Mus musculus Cpt1a, Carnitine O-palmitoyltransferase 1, liver isoform [P97742] (entries 1 to 202 of 405)

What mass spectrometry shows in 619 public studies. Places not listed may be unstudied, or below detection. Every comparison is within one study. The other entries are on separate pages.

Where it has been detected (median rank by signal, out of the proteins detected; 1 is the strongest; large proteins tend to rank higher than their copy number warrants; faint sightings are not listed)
kidney tubules: #140 of 6100 (2 studies, 130 to 160)
peritoneal mast cells: #140 of 4700 (1 study)
gastric epithelial cells: #180 of 4400 (1 study)
liver-recruited macrophages: #210 of 4600 (1 study)
intestinal epithelial cells: #270 of 7300 (1 study)
alveolar macrophages: #210 of 4000 (1 study)
proximal colon: #340 of 5900 (1 study)
kidney: #310 of 4600 (29 studies, middle half 220 to 390)
distal colon: #470 of 6000 (1 study)
colon epithelium (Mus musculus with Citrobacter rodentium): #500 of 6300 (1 study)
forebrain: #590 of 7600 (1 study)
liver: #470 of 4500 (95 studies, middle half 350 to 710)
Y1 cells: #410 of 3400 (1 study)
intestinal smooth muscle: #220 of 960 (1 study)
hepatocytes: #520 of 5300 (4 studies, 220 to 2200)
glomeruli: #740 of 9700 (1 study)
gonadal white adipocytes: #660 of 7600 (1 study)
colon epithelial cells: #520 of 4700 (5 studies, 200 to 2800)
cortical astrocytes: #480 of 3900 (2 studies, 340 to 610)
mesangial cells: #450 of 3500 (1 study)
brain endothelial cells: #510 of 4300 (5 studies, 310 to 580)
kidney (Mus musculus with Mouse kidney parvovirus): #360 of 2100 (1 study)
alveolar type 2 cells: #490 of 3700 (1 study)
astrocytes: #720 of 6800 (2 studies, 430 to 1000)
stomach: #760 of 7700 (3 studies, 740 to 1400)
intestinal crypt (Paneth cell-enriched): #280 of 1000 (1 study)
intestinal villus: #290 of 1000 (1 study)
aortic root: #450 of 2400 (1 study)
kidney glomerulus: #860 of 8800 (1 study)
cerebral microvessels: #450 of 2300 (1 study)
thoracic aorta: #870 of 7900 (1 study)
small intestine epithelium: #640 of 4200 (2 studies, 610 to 660)
ovary: #830 of 6900 (2 studies, 260 to 1400)
glomerular endothelial cells: #640 of 4000 (1 study)
cortical thymic epithelial cells: #550 of 2900 (1 study)
intestinal crypts: #620 of 3800 (2 studies, 470 to 780)
large intestine: #890 of 7300 (1 study)
peritoneal exudate cells: #720 of 4700 (1 study)
peritoneal macrophages: #890 of 6800 (1 study)
circle of Willis: #700 of 4000 (1 study)
visceral adipose tissue: #1000 of 8700 (1 study)
reprogrammed hepatocytes: #690 of 3800 (1 study)
spleen B cells: #860 of 5900 (2 studies, 850 to 880)
preosteoclasts: #870 of 5600 (1 study)
ileum: #720 of 3800 (2 studies, 580 to 870)
cultured microglia: #980 of 7000 (1 study)
KPK cells: #720 of 3700 (1 study)
glomerulus: #780 of 4200 (5 studies, 190 to 2300)
cecum: #780 of 4200 (1 study)
spinal cord macrophages: #1100 of 8400 (1 study)
submandibular gland: #770 of 3900 (1 study)
subcutaneous adipose tissue: #1200 of 8700 (1 study)
granulosa cells: #710 of 3200 (1 study)
splenic red pulp macrophages: #1000 of 6400 (1 study)
liver endothelial cells: #820 of 4100 (1 study)
middle cerebral artery: #420 of 1100 (1 study)
blood basophils: #790 of 3700 (1 study)
dorsal root ganglion: #1200 of 7900 (3 studies, 650 to 1400)
small intestine: #970 of 5200 (3 studies, 500 to 1000)
superior mesenteric artery: #670 of 2400 (1 study)
lymph node fibroblastic reticular cells: #720 of 2800 (1 study)
lung: #1100 of 5700 (18 studies, middle half 950 to 1600)
spinal cord stem cell cultures: #980 of 4900 (1 study)
hematopoietic progenitor cells: #1100 of 6600 (1 study)
liver sinusoidal endothelial cells: #1100 of 6500 (1 study)
neural retina: #1100 of 6200 (2 studies, 1000 to 1200)
skin fibroblasts: #1100 of 5400 (1 study)
bone marrow pro/pre-B cells: #980 of 4200 (1 study)
right ventricle: #1100 of 4900 (3 studies, 620 to 2100)
intestine: #1200 of 6000 (4 studies, 1000 to 1400)
jejunum: #1000 of 4500 (4 studies, 800 to 1300)
small mesenteric artery: #510 of 1100 (1 study)
spleen: #1300 of 6600 (11 studies, middle half 1000 to 1600)
bone marrow monocytes: #1000 of 4100 (1 study)
osteoclasts: #920 of 3400 (1 study)
cardiomyocytes: #670 of 1800 (3 studies, 540 to 1300)
bone marrow-derived macrophages: #1200 of 5600 (10 studies, middle half 1100 to 1800)
lung neutrophils: #1000 of 4000 (2 studies, 720 to 1400)
AML12 cells: #1000 of 3900 (2 studies, 520 to 1500)
kidney cortex: #690 of 1700 (2 studies, 300 to 1100)
sublingual gland: #1000 of 3900 (1 study)
NSC-34 cells: #1300 of 6300 (1 study)
heart left ventricle: #1100 of 4600 (4 studies, 660 to 2500)
colon: #990 of 3400 (11 studies, middle half 660 to 1100)
thymus: #1500 of 7800 (3 studies, 1400 to 1600)
right atrium: #1300 of 5500 (2 studies, 1100 to 1500)
T cells: #1400 of 6100 (3 studies, 790 to 3900)
brown adipose tissue: #1400 of 6100 (3 studies, 1100 to 3500)
muscle stem cells: #1400 of 5900 (2 studies, 1200 to 1500)
bone marrow inflammatory monocytes: #1500 of 6700 (1 study)
cortical cultures: #1200 of 4200 (1 study)
podocytes: #1300 of 5500 (2 studies, 580 to 2100)
KP-1 cells: #1100 of 3600 (1 study)
skeletal muscle: #1300 of 5100 (4 studies, 510 to 3900)
macrophages: #1400 of 5500 (2 studies, 1100 to 1600)
bEnd.3 cells: #1400 of 5300 (2 studies, 1300 to 1400)
retina: #1000 of 3100 (15 studies, middle half 790 to 1400)
left ventricle: #1300 of 4800 (5 studies, 720 to 2400)
colon (Mus musculus with Citrobacter rodentium): #1300 of 4700 (1 study)
left atrium: #1400 of 5300 (2 studies, 1100 to 1600)
primary hepatocytes: #1300 of 4900 (2 studies, 750 to 1900)
pancreas: #1600 of 7000 (3 studies, 1500 to 2400)
hepatoma cells: #1800 of 8600 (1 study)
cortico-hippocampal neurons: #1200 of 3800 (1 study)
dorsal root ganglion macrophages: #840 of 1900 (1 study)
lineage-negative bone marrow cells: #1200 of 4000 (1 study)
hippocampal neurons: #1700 of 7300 (2 studies)
heart: #1300 of 4200 (24 studies, middle half 1100 to 1500)
N9 microglia: #1600 of 6300 (1 study)
Paneth cells: #1400 of 4600 (1 study)
testis: #1500 of 5500 (8 studies, middle half 1100 to 1900)
lacrimal gland: #780 of 1500 (1 study)
cortical cultures (Mus musculus with Human alphaherpesvirus 1): #1300 of 4100 (1 study)
fibroblasts: #1600 of 6400 (2 studies, 1200 to 2000)
thalamus: #1900 of 8800 (1 study)
activated B cells: #1800 of 7800 (2 studies, 1200 to 2400)
mixed forebrain culture: #1200 of 3300 (1 study)
B16-F10 cells: #1800 of 7400 (1 study)
synovial fluid cells: #1200 of 3100 (1 study)
B cells: #1600 of 6000 (3 studies, 860 to 2500)
Paneth cells (Mus musculus with Salmonella enterica): #1400 of 4600 (1 study)
Hoxb8-FL cells: #1100 of 2600 (1 study)
bone marrow-derived dendritic cells: #1100 of 2900 (2 studies, 780 to 1500)
back skin dermis: #920 of 1900 (1 study)
pancreatic cancer cells: #1800 of 7100 (1 study)
Hoxb8-derived macrophages: #1600 of 5100 (2 studies, 1300 to 1800)
spinal cord: #1600 of 5300 (2 studies, 1400 to 1800)
aorta: #1500 of 4400 (3 studies, 870 to 2200)
bone marrow: #1500 of 4400 (4 studies, 1400 to 1900)
cardiac outflow tract: #1800 of 6200 (1 study)
gonadal adipose tissue: #1800 of 6400 (1 study)
paw skin: #2000 of 6900 (2 studies, 1900 to 2100)
subcutaneous white adipose tissue: #1900 of 6100 (3 studies, 1800 to 2900)
hypothalamus: #2000 of 6700 (4 studies, 1800 to 3600)
diaphragm: #1900 of 6100 (1 study)
sciatic nerve: #1900 of 6400 (5 studies, 1000 to 2300)
skin: #1300 of 2700 (3 studies, 1300 to 1800)
bone marrow-derived macrophages (Mus musculus with Mycobacterium avium): #1100 of 2100 (1 study)
Neuro-2a cells: #2100 of 7200 (2 studies, 1600 to 2600)
lung fibroblasts: #2100 of 7100 (1 study)
sperm: #1600 of 4200 (3 studies, 600 to 1800)
cortical GFP-negative cells: #1500 of 3900 (2 studies, 1400 to 1700)
C2C12 cells: #1900 of 6100 (2 studies, 1500 to 2400)
blood myeloid cells: #1900 of 6000 (1 study)
C2C12 myotubes: #1800 of 5400 (2 studies, 910 to 2800)
fetal liver HSPCs: #1600 of 3800 (1 study)
spinal cord neural stem cells: #1900 of 5400 (1 study)
marginal zone B cells: #1800 of 4900 (1 study)
natural killer cells: #1700 of 4600 (2 studies, 1400 to 2100)
splenic marginal zone B cells: #1800 of 4900 (1 study)
lung tumor: #1800 of 5000 (2 studies, 1100 to 2600)
LLC cells: #2000 of 5500 (1 study)
cardiac endothelial cells: #1200 of 2100 (1 study)
embryo head: #2300 of 7400 (1 study)
aortic arch: #1100 of 1700 (1 study)
TtT/GF cells: #1200 of 2000 (1 study)
NIH-3T3 cells: #2100 of 5800 (4 studies, 1500 to 3800)
epididymal white adipose tissue: #2000 of 5500 (4 studies, 960 to 2600)
colon absorptive progenitor cells: #1100 of 1600 (1 study)
ear dermis: #1200 of 2000 (1 study)
intestinal organoids: #1900 of 4600 (3 studies, 1800 to 2200)
naive CD8+ T cells: #1900 of 4700 (2 studies, 1300 to 2500)
microglia: #2100 of 6000 (9 studies, middle half 1900 to 2300)
Hoxb8-derived neutrophils: #1700 of 3900 (1 study)
primary myoblasts: #2000 of 5000 (2 studies, 1800 to 2100)
tenocytes: #2200 of 6200 (1 study)
bone marrow-derived dendritic cells (Mus musculus with Murine coronavirus): #1400 of 2600 (1 study)
γδT17 cells: #2200 of 6100 (1 study)
pericytes: #2000 of 5000 (1 study)
EpH4 cells: #1200 of 1800 (1 study)
calvaria: #1900 of 4600 (1 study)
brainstem: #1700 of 3300 (1 study)
hippocampal slice culture: #1200 of 1800 (1 study)
embryonic fibroblasts: #2300 of 6400 (20 studies, middle half 1700 to 3200)
bone marrow neutrophils: #1800 of 4000 (3 studies, 1300 to 1900)
naive CD4+ T cells: #1800 of 3800 (3 studies, 1500 to 2900)
brain: #2200 of 5800 (32 studies, middle half 1600 to 2500)
adipose tissue: #2400 of 6500 (1 study)
CD4+ T cells: #2500 of 7100 (6 studies, 820 to 4300)
spermatogonia: #2600 of 7300 (1 study)
Hoxb8 progenitor cells: #2100 of 4800 (1 study)
embryonic stem cells: #2300 of 5700 (15 studies, middle half 1300 to 3100)
preMegE bone marrow progenitors: #2000 of 4200 (1 study)
lens fiber cells: #1500 of 2300 (1 study)
cortex: #2400 of 5400 (2 studies, 2200 to 2500)
GT1-7 cells: #2000 of 3700 (1 study)
nucleus accumbens: #2400 of 5400 (1 study)
prostate: #1800 of 3100 (2 studies, 1800 to 1900)
preCFU-E bone marrow progenitors: #2200 of 4400 (1 study)
BV-2 cells: #3000 of 8100 (1 study)
lens: #1800 of 3100 (2 studies, 1500 to 2200)
inhibitory forebrain neurons: #2000 of 3800 (1 study)
IMG microglial cells: #3000 of 7700 (2 studies, 1700 to 4200)
pancreatic islets: #2900 of 7200 (4 studies, 1100 to 4100)
corpus callosum: #2400 of 5100 (2 studies)
prefrontal cortex: #2600 of 5600 (4 studies, 1500 to 4000)
gastruloids: #2500 of 5000 (1 study)
cerebral cortex: #2700 of 5800 (10 studies, middle half 2200 to 3400)
calvarial osteoblasts: #2400 of 4800 (1 study)
hippocampus: #2500 of 4800 (28 studies, middle half 2200 to 3000)
MH22a cells: #2800 of 6300 (1 study)
quadriceps muscle: #2400 of 4700 (2 studies, 2300 to 2600)